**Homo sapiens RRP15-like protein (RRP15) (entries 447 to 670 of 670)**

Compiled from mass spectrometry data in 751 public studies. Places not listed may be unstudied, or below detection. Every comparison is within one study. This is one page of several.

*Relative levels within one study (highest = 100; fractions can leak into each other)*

- autonomic ganglia cancer cell lines 100, haematopoietic and lymphoid cancer cell lines 89, prostate cancer cell lines 74, upper aerodigestive tract cancer cell lines 65, down to thyroid cancer cells 30
- induced pluripotent stem cells 100, embryoid bodies 73, foreskin fibroblasts 54
- embryonic stem cells 100, embryoid bodies 58, foreskin fibroblasts 57
- KG-1 cells 100, OCI-AML2 cells 91, HEL92.1.7 cells 89, SKM-1 cells 85, down to EOL-1 cells 31
- KYSE-270 cells 100, SU.86.86 cells 45, TT cells 19, COR-L24 cells 12
- induced pluripotent stem cells 100, iPSC-derived endothelial cells 25, HUVEC 18
- HEK293T cells 100, HCT116 cells 98, U2OS cells 55, RPE1 cells 50
- PH5CH hepatocytes 100, HuH-1 cells 66, Hep3B cells 58, HLF cells 58, down to SNU-387 cells 37
- K562 cells 100, Jurkat cells 89, LPS141 cells 88, BLM cells 86, down to MCF7 cells 48
- PANC-1 cells 100, SW1990 cells 55, AsPC-1 cells 43, HPAC cells 34, down to Panc 10.05 cells 17
- PH5CM-LTb1 cells 100, PH5CH-LTm cells 91, PH5CH cells 87, HuH-1 cells 58, down to SNU-387 cells 32
- ES-2 cells 100, JHOC-5 cells 83, A2780 cells 75, NIH:OVCAR-3 cells 68, down to KURAMOCHI cells 33
- K562 cells 100, MOLM-16 cells 62, NOMO-1 cells 42
- fractions of HEK293T cells: microsomes 100, whole 34, REEP5-positive ER membrane vesicles 33
- fractions of HEK293T cells: microsomes 100, whole 43, SEC61b-positive ER membrane vesicles 40

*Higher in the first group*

- CR-1-31-B (10 nM, 36 h) vs DMSO — BRAF-inhibitor-resistant human A375R melanoma cells selected with PLX4032 — 1.6× (n=4)
- NS1 G184R vs NS1 G184 virus (dsRNA-binding mutant, F103/M106 background) — human A549 cells — 1.6× (n=6)
- influenza A virus infection (18 h) vs mock — human A549 cells — 1.6× (n=3)
- HIV-1 and SARS-CoV-2 co-infection vs mock — primary human brain astrocytes cultured from healthy cortical tissue — 1.5× (n=3)
- EBV infection (2 days) vs uninfected — primary B cells isolated from human peripheral blood and cultured — 2.2× (n=3)
- EBV infection (4 days) vs uninfected — primary B cells isolated from human peripheral blood and cultured — 2× (n=3)
- EBV infection (7 days) vs uninfected — primary B cells isolated from human peripheral blood and cultured — 1.7× (n=3)
- EBV infection (14 days) vs uninfected — primary B cells isolated from human peripheral blood and cultured — 1.3× (n=3)
- DZNep vs vehicle, SARS-CoV-2 infected — primary normal human bronchial epithelial cells (NHBE) grown in culture — 1.9× (n=6)
- alpha variant SARS-CoV-2 (7 days) vs not infected — human Calu-3 lung adenocarcinoma cells — 1.4× (n=3)
- rosiglitazone vs solvent control — adipocytes differentiated in culture from stromal vascular fraction cells of human subcutaneous adipose tissue — 2.3× (n=7)
- invasive carcinoma vs FOXJ1-negative epithelium — laser-microdissected epithelial cells from human fallopian tube lesions and high-grade serous carcinoma — 2.1× (n=6)
- HCMV infection (72 h) vs mock, in wild-type cells — human HFF-1 foreskin fibroblasts — 1.8× (n=4)
- narciclasine (24 h) vs DMSO — human HMC3 microglial cells — 1.7× (n=3)
- 25 µM mitragynine (24 h) vs DMSO vehicle — human HT-29 colorectal adenocarcinoma cells — 1.5× (n=5)
- MERS-CoV infection (24 h) vs mock — human Huh7 hepatoma cells — 1.3× (n=3)
- poliovirus (4 h) vs mock — polysomes isolated from human Huh7 cells — 2.2× (n=3)
- iPSC 201B7 vs parental dermal fibroblasts — human induced pluripotent stem cells 201B7 vs human dermal fibroblasts HDF1388 in culture — 3× (n=3)
- passage 0 vs day 17 of differentiation — human induced pluripotent stem cells differentiated into keratinocytes in culture — 1.6× (n=5)
- day 7 of differentiation vs day 0 iPSCs — human Ff-I01 iPSCs differentiated into hepatocyte-like cells in 2D culture — 1.4× (n=3)
- activation for 6 h vs unstimulated — human Jurkat T cells — 1.6× (n=3)
- chronic BRAF-inhibitor resistant vs parental, both DMSO-treated — human K029A melanoma cells — 1.3× (n=3)
- stimulation (anti-CD3/CD28, IL-12, IL-18, 18 h) vs IL-2 only — IL-2 expanded human MAIT cells isolated from blood and cultured — 2.4× (n=4)
- CPYPP (10 µM, 24 h) vs untreated — human MDA-MB-435 cells — 1.9× (n=2)
- 12 h after enzymatic dissociation vs undissociated monolayer — human induced pluripotent stem cell-derived retinal pigment epithelium monolayers — 1.7× (n=3)
- 48 h after enzymatic dissociation vs undissociated monolayer — human induced pluripotent stem cell-derived retinal pigment epithelium monolayers — 1.6× (n=3)
- temozolomide for 21 days vs untreated — human U251 glioblastoma cells under continuous temozolomide treatment — 1.5× (n=5)
- H2O2 (60 min) vs untreated — chromatin fraction of human U2OS cells — 2.4× (n=4)
- TBXT-inhibiting DARPin D4 vs control DARPin E3_5, both with non-targeting sgRNA — human UM-Chor1 chordoma cells expressing Cas9 — 1.7× (n=3)
- TBXT-inhibiting DARPin D4 vs control DARPin E3_5, both with IGFBP3 knockout — human UM-Chor1 chordoma cells expressing Cas9 — 1.7× (n=3)

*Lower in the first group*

- 6 Gy irradiation (48 h) vs untreated, in PBRM1 knockout cells — human 1BR3-hTERT immortalized fibroblasts — 1.4× (n=2)
- gefitinib (48 h) vs untreated, both with control siRNA — human A431 epidermoid carcinoma cells — 1.5× (n=3)
- doxycycline-induced EWSR1-FLI1 knockdown vs untreated — human A673 Ewing sarcoma cells with doxycycline-inducible EWSR1-FLI1 shRNA — 1.6× (n=3)
- osteogenic induction for 14 days vs growth medium (day 0), mock control cells — human ASC/TERT1 adipose-derived mesenchymal stem cells carrying an empty vector — 2.4× (n=3)
- osteogenic induction for 14 days vs growth medium (day 0), control shRNA cells — human ASC/TERT1 adipose-derived mesenchymal stem cells carrying a control shRNA vector — 2× (n=3)
- BT-549 triple-negative breast cancer cells vs non-tumorigenic MCF-10A cells — human BT-549 breast cancer cells vs human MCF-10A breast epithelial cells — 2.1× (n=9)
- SARS-CoV-2 infection (24 h) vs mock — human Calu-3 cells — 1.3× (n=3)
- day 25 vs day 0 of differentiation — human cerebral organoids derived from stem cells — 1.5× (n=4)
- day 43 vs day 0 of differentiation — human cerebral organoids derived from stem cells — 2.1× (n=4)
- day 70 vs day 0 of differentiation — human cerebral organoids derived from stem cells — 2.5× (n=4)
- day 120 vs day 0 of differentiation — human cerebral organoids derived from stem cells — 2.5× (n=4)
- differentiated cells vs stem cells — differentiated epithelial cells of human colon organoids grown in vitro vs stem cells of human colon organoids grown in vitro — 1.7× (n=3)
- FBL knockdown vs scrambled control, 96 h — cultured human cells — 1.3× (n=3)
- STM METTL3 inhibitor vs DMSO — cultured human cells — 1.5× (n=4)
- 14 days of differentiation (PBS) vs undifferentiated — human neural stem cells differentiated in culture for 14 days vs human neural stem cells in culture — 2.2× (n=3)
- embryoid body differentiation vs undifferentiated stem cells — embryoid bodies differentiated from human H9 embryonic stem cells vs human H9 embryonic stem cells — 1.4× (n=3)
- embryoid body differentiation vs undifferentiated stem cells — embryoid bodies differentiated from human HS980 embryonic stem cells vs human HS980 embryonic stem cells — 1.7× (n=3)
- orthochromatic stage vs polychromatophilic stage — FACS-sorted erythroid cells from in vitro differentiation of human CD34+ hematopoietic stem and progenitor cells — 1.6× (n=4)
- doxycycline-induced EWSR1-FLI1 knockdown vs untreated — human EW-22 Ewing sarcoma cells with doxycycline-inducible EWSR1-FLI1 shRNA — 1.5× (n=3)
- gefitinib-resistant HCC827/GR vs parental HCC827 — human HCC827 lung adenocarcinoma cells — 3.1× (n=3)
- TGFB1 (10 ng/mL, 48 h) vs untreated — human HCCLM3 hepatocellular carcinoma cells — 1.5× (n=3)
- chronic heat stress 39 °C for 4 days vs 37 °C, Hsp90α knockout — human HEK293T cells — 1.9× (n=3)
- chronic heat stress 39 °C for 4 days vs 37 °C, Hsp90β knockout — human HEK293T cells — 1.7× (n=3)
- MG132 vs DMSO in cysteine-free medium — human HEK293T cells — 1.7× (n=4)
- 14 days on 2D polystyrene vs day 0 — CD34-positive hematopoietic stem cells from mobilized peripheral blood of healthy donors, expanded in vitro — 2.1× (n=4)
- 14 days on 3D PDMS scaffolds vs day 0 — CD34-positive hematopoietic stem cells from mobilized peripheral blood of healthy donors, expanded in vitro — 2.2× (n=4)
- sodium butyrate (0.5 mM, 5 days) vs undifferentiated — human HL-60 clone 15 cells — 1.8× (n=4)
- sodium butyrate plus IL-5 (5 days) vs undifferentiated — human HL-60 clone 15 cells — 1.9× (n=4)
- miR-940 overexpression vs control pre-miR transfection — human HT-1080 fibrosarcoma cells — 1.8× (n=4)
- RSL3 vs vehicle (DMSO) — human HT-1080 fibrosarcoma cells — 1.4× (n=3)
- day 7 vs day 0 of differentiation — human imBMEP-A immortalized bone marrow erythroid progenitor cells — 4.3× (n=8)
- induced hepatocytes vs iPSCs, both control — induced hepatocytes differentiated from human iPSCs in culture vs human induced pluripotent stem cells — 1.7× (n=5)
- Ngn2-induced neurons (18 days) vs hiPSCs — human hiPSC-derived Ngn2-induced neurons vs human hiPSCs — 9.4× (n=2)
- differentiation time point 10 vs time point 1 — human iPSC-derived NGN2-induced glutamatergic neurons — 3.1× (n=2)
- day 1 vs day 0 of neuronal differentiation — H9 human embryonic stem cells differentiating into induced neurons by NGN2 induction — 1.8× (n=2)
- day 2 vs day 0 of neuronal differentiation — H9 human embryonic stem cells differentiating into induced neurons by NGN2 induction — 2.3× (n=2)
- day 4 vs day 0 of neuronal differentiation — H9 human embryonic stem cells differentiating into induced neurons by NGN2 induction — 2.1× (n=2)
- day 6 vs day 0 of neuronal differentiation — H9 human embryonic stem cells differentiating into induced neurons by NGN2 induction — 2.9× (n=2); this study has 3 more such comparisons
- day 7 of neuronal induction vs undifferentiated iPSCs — human iPSC-derived cells carrying doxycycline-inducible NGN2, cultured feeder-free — 5.1× (n=3)
- day 14 of neuronal induction vs undifferentiated iPSCs — human iPSC-derived cells carrying doxycycline-inducible NGN2, cultured feeder-free — 5.8× (n=3)
- day 60 vs day 5 of maturation, cTnC D65A mutant — human iPSC-derived cardiomyocytes — quantified only in D65A day 5 (n=3)
- iPSC-derived endothelial cells (day 21) vs undifferentiated iPSCs — human iPSC-derived endothelial cells vs human induced pluripotent stem cells — 4× (n=3)
- day 17 of differentiation vs day 0 — human induced pluripotent stem cells differentiated into keratinocytes in culture — 4.2× (n=5)
- day 3 of neuronal differentiation vs undifferentiated iPSCs — human KOLF2.1J iPSCs differentiated into neurons in culture — 1.8× (n=5)
- day 7 of neuronal differentiation vs undifferentiated iPSCs — human KOLF2.1J iPSCs differentiated into neurons in culture — 3× (n=5)
- day 10 of neuronal differentiation vs undifferentiated iPSCs — human KOLF2.1J iPSCs differentiated into neurons in culture — 4.4× (n=5)
- day 14 of neuronal differentiation vs undifferentiated iPSCs — human KOLF2.1J iPSCs differentiated into neurons in culture — 5× (n=5); this study has 2 more such comparisons
- day 3 vs day 0 of doxycycline-induced NGN3 differentiation — human NGN3-inducible iPSC-derived neurons (NGN3m line) differentiated in culture — 1.7× (n=3)
- day 5 vs day 0 of doxycycline-induced NGN3 differentiation — human NGN3-inducible iPSC-derived neurons (NGN3m line) differentiated in culture — 2.3× (n=3)
- HSV-1 (MOI 1, 5 days) vs mock infection — human iPSC-derived (KOLF2.1J) neurons differentiated for 21 days — 1.6× (n=3)
- day 13 of differentiation vs day 0 iPSCs — human Ff-I01 iPSCs differentiated into hepatocyte-like cells in 2D culture — 1.5× (n=3)
- day 17 of differentiation vs day 0 iPSCs — human Ff-I01 iPSCs differentiated into hepatocyte-like cells in 2D culture — 1.6× (n=2)
- day 21 of differentiation vs day 0 iPSCs — human Ff-I01 iPSCs differentiated into hepatocyte-like cells in 2D culture — 2.8× (n=3)
- apical-out suspension culture vs Matrigel culture, both in differentiation medium for 6 days — human jejunal enteroids derived from adult stem cells — 2.8× (n=4)
- pitavastatin (24 h) vs DMSO, in LacZ-expressing cells — chronically BRAF-inhibitor adapted human K029A melanoma cells — 1.4× (n=3)
- PMA vs untreated, in SNORD127-inactivated cells — human K562 cells with SNORD127 gene inactivated — 2× (n=3)
- PMA vs untreated, in SNORD91A-inactivated cells — human K562 cells with SNORD91A gene inactivated — 1.7× (n=4)
- imatinib vs untreated in K562 — human K562 chronic myeloid leukemia cells and their imatinib-resistant derivative ImR — 1.4× (n=4)
- 10 nM R1881 vs ethanol vehicle — human LNCaP cells grown in charcoal-stripped serum medium — 1.6× (n=3)
- day 15 of differentiation vs day 0, wild type — human LUHMES cells differentiated towards neurons in culture — 6.2× (n=3)
- TGF-β1 (10 days) vs untreated — human MCF10A cells — 1.9× (n=2)
- STARD7 shRNA knockdown vs control shRNA — human MCF7 breast cancer cells — 1.5× (n=3)
- long-term estrogen-deprived (LTED) vs parental, both serum-starved and unstimulated — human MCF7 breast cancer cells — 1.6× (n=3)
- long-term estrogen-deprived (LTED) cells in their own estrogen-free medium vs parental cells in normal medium — human MCF7 breast cancer cells — 2.3× (n=3)
- long-term estrogen deprivation vs parental regular medium — human MCF7 breast cancer cells — 3× (n=3)
- CD44 siRNA knockdown vs control — human MDA-MB-231 breast cancer cells — 1.3× (n=3)
- palbociclib (7 days) vs DMSO, in serum-containing medium — human MDA-MB-231 breast cancer cells — 3.9× (n=2)
- palbociclib (7 days) vs DMSO, serum-free medium for the last 24 h — human MDA-MB-231 breast cancer cells — 2.5× (n=3)
- MDA-MB-231 triple-negative breast cancer cells vs non-tumorigenic MCF-10A cells — human MDA-MB-231 breast cancer cells vs human MCF-10A breast epithelial cells — 2.1× (n=9)
- radioresistant vs parental (radiosensitive) — human MDA-MB-231 triple-negative breast cancer cells — 2.4× (n=3)
- day 21 neural stem cells vs day 0 iPSCs — 3D neural stem cell spheroids derived from human SBAD2 iPSCs by neural induction vs human SBAD2 induced pluripotent stem cells — 2× (n=5)
- RMC-7977 (168 h) vs DMSO — human PANC-1 pancreatic cancer cells — 1.7× (n=3)
- 5 uM brequinar (24 h) vs DMSO — human PaTu-8902 pancreatic cancer cells — 1.7× (n=3)
- 500 nM brequinar (7 days) vs DMSO — human PaTu-8902 pancreatic cancer cells — 1.9× (n=3)
- 5 uM brequinar (7 days) vs DMSO — human PaTu-8902 pancreatic cancer cells — 3.2× (n=3)
- 5 uM brequinar (24 h) vs DMSO — human PaTu-8988T pancreatic cancer cells — 1.8× (n=3)
- hypoxia (1% O2, 24 h) vs normoxia (20% O2, 24 h) — primary proximal tubular epithelial cells cultured from human kidney — 1.4× (n=3)
- STAU1 knockdown vs control — human RD embryonal rhabdomyosarcoma cells — 1.7× (n=3)
- day 3 vs day 0 of neuronal induction, 2D culture — human ReNcell neural stem cells differentiated into neurons — 1.9× (n=2)
- day 8 vs day 0 of neuronal induction, 2D culture — human ReNcell neural stem cells differentiated into neurons — 2.3× (n=2)
- day 18 vs day 0 of neuronal induction, 2D culture — human ReNcell neural stem cells differentiated into neurons — 1.8× (n=2)
- day 18 vs day 0 of neuronal induction, 3D culture — human ReNcell neural stem cells differentiated into neurons — 1.9× (n=2)
- CTCF degradation by IAA (48 h) vs untreated — human SEM B-cell acute lymphoblastic leukemia cells carrying an auxin-inducible degron on CTCF — 1.4× (n=3)
- retinoic acid (7 days) vs vehicle — human SH-SY5Y neuroblastoma cells — quantified only in vehicle 7 d (n=3)
- differentiated vs undifferentiated, wild type — human SH-SY5Y neuroblastoma cells — 1.5× (n=3)
- FT671 vs DMSO, undifferentiated — human SH-SY5Y neuroblastoma cells — 1.7× (n=3)
- retinoic acid in 10% FBS for 6 days vs undifferentiated — human SH-SY5Y neuroblastoma cells — 2.7× (n=3)
- retinoic acid then retinoic acid plus TPA in 10% FBS for 6 days vs undifferentiated — human SH-SY5Y neuroblastoma cells — 2.5× (n=3)
- retinoic acid in 3% FBS for 6 days vs undifferentiated — human SH-SY5Y neuroblastoma cells — 2.7× (n=3)
- retinoic acid then retinoic acid plus TPA in 3% FBS for 6 days vs undifferentiated — human SH-SY5Y neuroblastoma cells — 2× (n=3)
- 3D culture vs 2D culture — human SK-HEP-1 hepatocellular carcinoma cells — 1.5× (n=4)
- 4 days vs 0 min of differentiation — human pluripotent stem cells differentiating into cerebral organoids — 1.4× (n=4)
- 8 days vs 0 min of differentiation — human pluripotent stem cells differentiating into cerebral organoids — 1.7× (n=4)
- day 90 vs day 60 — intact dorsal forebrain-enriched telencephalic organoids grown from human H9 embryonic stem cells — 1.3× (n=3)
- PMA-differentiated M0 macrophages vs undifferentiated THP-1 monocytes — PMA-differentiated human THP-1 macrophages vs human THP-1 cells — 2.1× (n=3)
- 2% DMSO vs N2B27 medium without DMSO — human naive pluripotent stem cells differentiated in 2D culture toward trophectoderm — 1.7×
- aging vs control — human WI-38 fibroblast cells — 2.3×

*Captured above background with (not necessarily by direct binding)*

- mutant GFP-ELOF1 pull-down vs GFP alone, untreated — GFP pull-downs from chromatin-enriched fractions of human cells — 2.9× (n=4)
- His-VAPA pull-down vs His-GFP alone — His-tag pull-downs from cultured human cells — 4.7× (n=4)
- CBX2 pull-down vs parental control — nuclear extract pull-downs from human diffuse midline glioma cells — 3.5× (n=3)
- BirA-ADAR1 p110 vs BirA-GFP, both poly(I:C) treated — BioID proximity-labeling pull-downs from human Flp-In T-REx 293 cells — quantified only in p110 poly(I:C) (n=3)
- anti-IGF2BP3 pull-down with RNase wash vs control IgG, DMSO vehicle — anti-IGF2BP3 or control IgG immunoprecipitates from human HCT116 cells — 25× (n=3)
- RPS3A-GFP pull-down vs untagged control — anti-GFP pull-downs from human HCT116 cells — 2.9× (n=3)
- GTPBP4-GFP pull-down vs untagged control — GFP-trap pull-downs from human HCT116 cells — 4.1× (n=3)
- ZCCHC4-GFP pull-down vs GFP alone — anti-GFP pull-downs from human HEK293 cells expressing ZCCHC4-GFP vs anti-GFP pull-downs from human HEK293 cells expressing GFP — 8.4× (n=6)
- wild-type FUBI-eS30-StHA pull-down vs HASt-GFP pull-down — StrepTactin pull-downs from human HEK293 Flp-In T-REx cells — quantified only in FUBI-eS30 WT (n=3)
- G73,74A FUBI-eS30-StHA pull-down vs HASt-GFP pull-down — StrepTactin pull-downs from human HEK293 Flp-In T-REx cells — quantified only in G73,74A mutant (n=3)
- G74V FUBI-eS30-StHA pull-down vs HASt-GFP pull-down — StrepTactin pull-downs from human HEK293 Flp-In T-REx cells — quantified only in G74V mutant (n=3)
- wild-type HA-N-MYC pull-down vs control pull-down — anti-HA pull-downs from human HEK293 cells — 2.4× (n=2)
- P44L HA-N-MYC pull-down vs control pull-down — anti-HA pull-downs from human HEK293 cells — 2.1× (n=2)
- full-length RNPS1-TurboID vs NLS-TurboID control — streptavidin pull-downs of biotinylated proteins from human HEK293 Flp-In T-REx cells expressing FLAG-TurboID constructs — quantified only in RNPS1 full-length (n=4)
- full-length RNPS1-UltraID vs NLS-UltraID control — streptavidin pull-downs of biotinylated proteins from human HEK293 Flp-In T-REx cells expressing Myc-UltraID constructs — quantified only in RNPS1 full-length (n=4)
- AMP-Rlig1 pull-down vs bead control, unstressed cells — pull-downs with recombinant AMP-Rlig1 from lysates of human HEK293 Rlig1-knockout cells vs pull-downs with beads alone from lysates of human HEK293 Rlig1-knockout cells — 6.9× (n=3)
- K57A-Rlig1 pull-down vs bead control, unstressed cells — pull-downs with recombinant K57A-Rlig1 from lysates of human HEK293 Rlig1-knockout cells vs pull-downs with beads alone from lysates of human HEK293 Rlig1-knockout cells — 6.6× (n=3)
- AMP-Rlig1 pull-down vs bead control, menadione-treated cells — pull-downs with recombinant AMP-Rlig1 from lysates of human HEK293 Rlig1-knockout cells vs pull-downs with beads alone from lysates of human HEK293 Rlig1-knockout cells — 8.5× (n=3)
- K57A-Rlig1 pull-down vs bead control, menadione-treated cells — pull-downs with recombinant K57A-Rlig1 from lysates of human HEK293 Rlig1-knockout cells vs pull-downs with beads alone from lysates of human HEK293 Rlig1-knockout cells — 7.3× (n=3)
- YAP1 antibody IP in parental cells vs YAP1 antibody IP in YAP1 knockout cells — endogenous immunopurifications from human HEK293A cells — quantified only in YAP1 IP (n=3)
- anti-CCT3 IP vs mock IgG IP, nuclear fraction — pull-downs from the nuclear fraction of DSP-crosslinked human HEK293-F cells — quantified only in nucleus CCT3 (n=4)
- BmTyr with Cu labeling vs untransfected — human HEK293T cells, nucleus proximity-labeling samples — quantified only in BmTyr Cu (n=3)
- G4PID pull-down vs miniTurbo alone — streptavidin pull-downs from human HEK293T cells expressing miniTurbo — 4.8× (n=3)
- CEP70 CC1-2 fragment pull-down vs RAF1 control pull-down — anti-FLAG pull-downs from human HEK293T cells transfected with N-terminal Strep-Flag-tagged constructs — 70× (n=6)
- FLAG-SpCas9 wild type pull-down vs FLAG empty vector — anti-FLAG pull-downs from human HEK293T cells — 4.8× (n=3)
- FLAG-SpCas9 EAAE mutant pull-down vs FLAG empty vector — anti-FLAG pull-downs from human HEK293T cells — 2.4× (n=2)
- RPL28-9xFLAG pull-down vs parental HEK293T pull-down — anti-FLAG pull-downs from human HEK293T cells — 3.1× (n=4)
- BBS6-GFP pull-down vs GFP alone — anti-GFP pull-downs from human HEK293T cells transfected with GFP constructs — 4× (n=4)
- ERα-Flag BAR without doxycycline vs with doxycycline (ERα-Flag silenced) — anti-Flag BAR pull-downs from human MCF7-Tet-Off cells with inducible ERα-Flag — 3× (n=3)
- His6-Max pull-down vs His6-GFP control pull-down — His6-tagged bait pull-downs on m-IMAC columns from human MCF-7 cell lysate — 2.9× (n=3, technical repeats)
- NDP52 IP vs control IP, both irradiated — human Group 3 medulloblastoma cells — 2.1× (n=3)
- CXXC1 pull-down vs IgG control — anti-IgG, anti-CXXC1 and anti-SETD1 immunoprecipitations from human multiple myeloma cells — 3.8× (n=4)
- EVI1 IP vs IgG IP, in 4x PLDLS cells — anti-EVI1 immunoprecipitates from nuclear lysates of human MUTZ3 cells vs IgG control immunoprecipitates from nuclear lysates of human MUTZ3 cells — quantified only in EVI1 IP PLDLS (n=3)
- TurboID-Δ40p53α pull-down vs TurboID alone — streptavidin pull-downs from human U2OS Flp-In T-REx cells expressing TurboID fusions, induced with tetracycline for 24 h — quantified only in Δ40p53α (n=3)

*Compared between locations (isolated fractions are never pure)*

- CAF secretome vs colorectal cancer cell secretome — Homo sapiens culture medium — 1.4× lower (n=9)
- nucleus vs cytosol, resting cells — Homo sapiens CD4+ T cells — 5.2× higher (n=3)
- nucleus vs cytoplasm in mock-infected cells — Homo sapiens cultured cells — 80× higher (n=4)
- FOXJ1-positive vs FOXJ1-negative epithelium — laser-microdissected epithelial cells from human fallopian tube lesions and high-grade serous carcinoma — 1.9× lower (n=25)
- fibroblasts vs iPSCs — Homo sapiens — 1.7× lower (n=3)
- foreskin fibroblasts vs H9 embryonic stem cells — Homo sapiens — 1.4× lower (n=3)
- foreskin fibroblasts vs HS980 embryonic stem cells — Homo sapiens — 1.8× lower (n=3)
- nuclear vs cytoplasmic fraction, mock-infected — Homo sapiens foreskin fibroblasts — 54× higher (n=3)
- nuclear fraction vs cytoplasmic fraction — Homo sapiens HEK293F cells — 11× higher (n=4)
- microsomes vs cell lysate — human HEK293T cells expressing cleavable epitope-tagged REEP5 — 2.8× higher (n=3)
- microsomes vs cell lysate — human HEK293T cells expressing cleavable epitope-tagged SEC61b — 2.2× higher (n=3)
- HepG2 cells vs PH5CH hepatocytes — Homo sapiens — 1.7× lower (n=3)
- HLE cells vs PH5CH hepatocytes — Homo sapiens — 1.8× lower (n=3)
- HUVECs vs iPSCs — Homo sapiens — 5.4× lower (n=3)
- hiPS cells vs HEK293 cells, both carrying inducible KRAB-dCas9 — Homo sapiens — 2× lower (n=3)
- KURAMOCHI vs OVSAHO cells — Homo sapiens — 2× lower (n=6)
- KURAMOCHI vs NIHOVCAR3 cells — Homo sapiens — 2× lower (n=6)
- KURAMOCHI vs CAOV3 cells — Homo sapiens — 1.5× lower (n=6)
- nucleus vs whole cell input — human neural stem cells — 1.8× higher (n=4)
- nucleus vs cytosol — human neural stem cells — 1.8× higher (n=4)
- hSYN1::dTomato+ neurons vs SOX2::EGFP+ progenitors at day 40 — Homo sapiens — 1.4× lower (n=3)
- hSYN1::dTomato+ neurons vs SOX2::EGFP+ progenitors at day 60 — Homo sapiens — 1.6× lower (n=3)
- hSYN1::dTomato+ neurons vs SOX2::EGFP+ progenitors at day 120 — Homo sapiens — 1.3× lower (n=3)

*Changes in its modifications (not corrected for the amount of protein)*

- K114 acetylation (Q9Y3B9): HDAC3 knockout with catalytically inactive HDAC3 vs wild type — human HAP1 cells — 1.4× higher (n=3)
- K17 acetylation (Q9Y3B9): MS-275 (3 µM, 24 h) vs untreated — human HAP1 cells — 1.4× higher (n=3)
- K17 acetylation (Q9Y3B9): HDAC3 knockout with catalytically inactive HDAC3 vs wild type — human HAP1 cells — 1.5× higher (n=3)
- K207 acetylation (Q9Y3B9): KANSL2 knockout vs wild type — human JJN3 multiple myeloma cells — 1.6× higher (n=4)
- S11 phosphorylation (Q9Y3B9): SARS-CoV-2 infection (24 h) vs mock — human A549-ACE2 cells — 3× higher (n=3)
- S11 phosphorylation (Q9Y3B9): long-term oestrogen deprivation (LTED) vs estradiol-supplemented wild type — human MCF7 breast cancer cells — 3× lower (n=3)
- S11 phosphorylation (Q9Y3B9): cisplatin for 24 h vs untreated, V5 control cells — human OVCAR5 ovarian cancer cells — 2.2× lower (n=4)
- S11 phosphorylation (Q9Y3B9): USP7 inhibitor (4 h) vs untreated — human retinal pigment epithelial cells — 1.8× higher (n=2)
- S11 phosphorylation (Q9Y3B9): 4 days vs 0 min of differentiation — human pluripotent stem cells differentiating into cerebral organoids — 1.6× lower (n=4)
- S11 phosphorylation (Q9Y3B9): 8 days vs 0 min of differentiation — human pluripotent stem cells differentiating into cerebral organoids — 2.4× lower (n=4)
- S11 phosphorylation (Q9Y3B9): LB-100 (4 µM, 12 h) vs untreated — human SW-480 colorectal adenocarcinoma cells — 2.3× higher (n=4)
- S11 phosphorylation (Q9Y3B9): hypoxia and glucose deprivation vs normoxia and glucose-replete — human T24 bladder cancer cells — 2.7× higher (n=3)
- S206 phosphorylation (Q9Y3B9): 30 min anti-IgM stimulation vs unstimulated, both with DMSO solvent — human BL-2 Burkitt lymphoma cells — 2.1× lower (n=2)
- S226 phosphorylation (Q9Y3B9): 30 min anti-IgM stimulation vs unstimulated, both with DMSO solvent — human BL-2 Burkitt lymphoma cells — 3.3× lower (n=2)
- S226 phosphorylation (Q9Y3B9): vvDD-IL2 vaccinia virus infection vs mock — human PANC-1 pancreatic carcinoma cells — 2.2× lower (n=4)
- S226 phosphorylation (Q9Y3B9): copanlisib plus subasumstat (24 h) vs vehicle control (24 h) — human pancreatic ductal adenocarcinoma cells — 2.3× lower (n=3)
- S226 phosphorylation (Q9Y3B9): 4 days vs 0 min of differentiation — human pluripotent stem cells differentiating into cerebral organoids — 1.8× lower (n=4)
- S226 phosphorylation (Q9Y3B9): 8 days vs 0 min of differentiation — human pluripotent stem cells differentiating into cerebral organoids — 2.2× lower (n=4)
- S67 phosphorylation (Q9Y3B9): MRTX1257 (24 h) vs DMSO — human SW837 colorectal cancer cells — 1.5× higher (n=4)
- S8 phosphorylation (Q9Y3B9): 10% serum (10 min) vs untreated — human HepG2 cells — 350× lower (n=4)
- T104 phosphorylation (Q9Y3B9): HBSS starvation (1 h) vs fed DMEM — human A549 cells — 1.5× lower (n=6)
- T104 phosphorylation (Q9Y3B9): vvDD-IL2 vaccinia virus infection vs mock — human PANC-1 pancreatic carcinoma cells — 1.9× lower (n=4)
- T104 phosphorylation (Q9Y3B9): copanlisib (24 h) vs vehicle control (24 h) — human pancreatic ductal adenocarcinoma cells — 2.7× lower (n=3)
- T104 phosphorylation (Q9Y3B9): copanlisib plus subasumstat (24 h) vs vehicle control (24 h) — human pancreatic ductal adenocarcinoma cells — 2.9× lower (n=3)
- T19 phosphorylation (Q9Y3B9): LB-100 (4 µM, 12 h) vs untreated — human SW-480 colorectal adenocarcinoma cells — 2.5× higher (n=4)